# OSH2 Oxysterol-binding protein homolog 2, Saccharomyces cerevisiae

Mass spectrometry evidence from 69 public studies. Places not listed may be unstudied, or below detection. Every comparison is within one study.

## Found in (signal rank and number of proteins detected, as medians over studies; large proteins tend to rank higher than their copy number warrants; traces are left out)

cultured cells [no. 1400 of 3400 (61 studies, middle half 1000 to 1600)]
meiotic cells [no. 1300 of 2600 (1 study)]
colonies [no. 1400 of 2500 (1 study)]

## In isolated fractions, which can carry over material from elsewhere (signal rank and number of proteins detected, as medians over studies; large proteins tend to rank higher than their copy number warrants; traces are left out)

cultured cells, ER membranes, Rtn1 immunoisolation [no. 49 of 1600 (1 study)]
cultured cells, crude membranes [no. 400 of 3500 (1 study)]
cultured cells, ER membranes, Elo3 immunoisolation [no. 450 of 2100 (1 study)]
cultured cells, carbonate-washed membranes [no. 570 of 2900 (1 study)]
cultured cells, nucleus [no. 730 of 3400 (1 study)]
cultured cells, insoluble fraction [no. 720 of 3300 (1 study)]
cultured cells, chromatin [no. 1200 of 4300 (2 studies, 1100 to 1300)]

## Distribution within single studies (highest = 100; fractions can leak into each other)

fractions of cultured cells: ER membranes, Rtn1 immunoisolation 100, crude membranes 11, carbonate-washed membranes 9, whole 5
fractions of cultured cells: 1,000 g pellet 100, 3,000 g pellet 94, 6,000 g pellet 92, 78,000 g pellet 54, down to cytosol 14

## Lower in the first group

2 h recovery vs YPE growth, wild type — Saccharomyces cerevisiae cells — 1.6× (n=3)
37 °C vs 23 °C in wild type — mitochondria isolated from Saccharomyces cerevisiae YPH499 cells — 1.5× (n=4)

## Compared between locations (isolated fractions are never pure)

Elo3-isolated ER membranes vs whole cell lysate — Saccharomyces cerevisiae cells expressing Elo3 bait grown in SCD complete medium — 2.5× higher (n=3)
Rtn1-isolated ER membranes vs whole cell lysate — Saccharomyces cerevisiae cells expressing Rtn1 bait grown in SCD complete medium — 2.2× higher (n=3)

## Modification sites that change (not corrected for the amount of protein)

S417 phosphorylation (Q12451): nitrogen starvation vs exponential growth, wild type — Saccharomyces cerevisiae wild-type cells grown in synthetic dextrose complete medium — 1.5× higher (n=6)
S422 phosphorylation (Q12451): 8 days of starvation vs exponential growth, both untreated — Saccharomyces cerevisiae cells grown in SD medium — 3× lower (n=3)
S422 phosphorylation (Q12451): starvation vs exponential growth — Saccharomyces cerevisiae BY4741 cells — 4.6× lower (n=2)
S455 phosphorylation (Q12451): starvation vs exponential growth — Saccharomyces cerevisiae BY4741 cells — 2× higher (n=2)
S496 phosphorylation (Q12451): nitrogen starvation vs exponential growth, wild type — Saccharomyces cerevisiae wild-type cells grown in synthetic dextrose complete medium — 1.5× higher (n=6)
S503 phosphorylation (Q12451): starvation vs exponential growth — Saccharomyces cerevisiae BY4741 cells — 5.2× higher (n=2)
S517 phosphorylation (Q12451): nitrogen starvation vs exponential growth, wild type — Saccharomyces cerevisiae wild-type cells grown in synthetic dextrose complete medium — 2× lower (n=6)
S722 phosphorylation (Q12451): 8 days of starvation vs exponential growth, both untreated — Saccharomyces cerevisiae cells grown in SD medium — quantified only in exponential untreated (n=3)
S787 phosphorylation (Q12451): starvation vs exponential growth — Saccharomyces cerevisiae BY4741 cells — 1.7× higher (n=2)
S825 phosphorylation (Q12451): 8 days of starvation vs exponential growth, both untreated — Saccharomyces cerevisiae cells grown in SD medium — 2.4× lower (n=3)
S825 phosphorylation (Q12451): heat shock vs exponential growth, both untreated — Saccharomyces cerevisiae cells grown in SD medium — 1.9× lower (n=3)
S848 phosphorylation (Q12451): starvation vs exponential growth — Saccharomyces cerevisiae BY4741 cells — 2.6× lower (n=2)
T1146 and/or T1148 and/or S1151 phosphorylation (Q12451): 8 days of starvation vs exponential growth, both untreated — Saccharomyces cerevisiae cells grown in SD medium — quantified only in day 8 untreated (n=3)
T1148 phosphorylation (Q12451): starvation vs exponential growth — Saccharomyces cerevisiae BY4741 cells — 2.7× higher (n=2)
T419 phosphorylation (Q12451): 8 days of starvation vs exponential growth, both untreated — Saccharomyces cerevisiae cells grown in SD medium — quantified only in day 8 untreated (n=3)
T419 phosphorylation (Q12451): starvation vs exponential growth — Saccharomyces cerevisiae BY4741 cells — 2.9× higher (n=2)
T488 phosphorylation (Q12451): rapamycin for 1 h vs untreated, in npr1 deletion cells — Saccharomyces cerevisiae cells grown in synthetic dextrose complete medium — 1.9× higher (n=3)
T488 phosphorylation (Q12451): PKA inhibitor vs untreated, in exponential growth — Saccharomyces cerevisiae cells grown in SD medium — 11× higher (n=3)
T488 phosphorylation (Q12451): 8 days of starvation vs exponential growth, both untreated — Saccharomyces cerevisiae cells grown in SD medium — 2.2× higher (n=3)
T488 phosphorylation (Q12451): heat shock vs exponential growth, both untreated — Saccharomyces cerevisiae cells grown in SD medium — 3.1× higher (n=3)
T488 phosphorylation (Q12451): nitrogen starvation vs exponential growth, wild type — Saccharomyces cerevisiae wild-type cells grown in synthetic dextrose complete medium — 2.7× higher (n=6)
T494 phosphorylation (Q12451): rapamycin for 1 h vs untreated, in npr1 deletion cells — Saccharomyces cerevisiae cells grown in synthetic dextrose complete medium — 2.8× higher (n=3)
T720 phosphorylation (Q12451): 8 days of starvation vs exponential growth, both untreated — Saccharomyces cerevisiae cells grown in SD medium — quantified only in day 8 untreated (n=3)
T783 phosphorylation (Q12451): heat shock vs exponential growth, both untreated — Saccharomyces cerevisiae cells grown in SD medium — quantified only in heat shock untreated (n=3)
T822 phosphorylation (Q12451): 8 days of starvation vs exponential growth, both untreated — Saccharomyces cerevisiae cells grown in SD medium — quantified only in exponential untreated (n=3)